== Sus scrofa PARP2, Poly(ADP-ribose) polymerase 2 ==

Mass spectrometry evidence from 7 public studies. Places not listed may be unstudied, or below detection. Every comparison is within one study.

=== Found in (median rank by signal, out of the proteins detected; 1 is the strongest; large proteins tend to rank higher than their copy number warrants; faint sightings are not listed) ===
granulosa cells  rank 1800 of 3700 (2 studies)
jejunum  rank 2200 of 3500 (1 study)
lung  rank 3100 of 6100 (1 study)
pancreas  rank 3800 of 6500 (2 studies, 3100 to 4500)
pancreatic ductal organoids  rank 5300 of 8300 (1 study)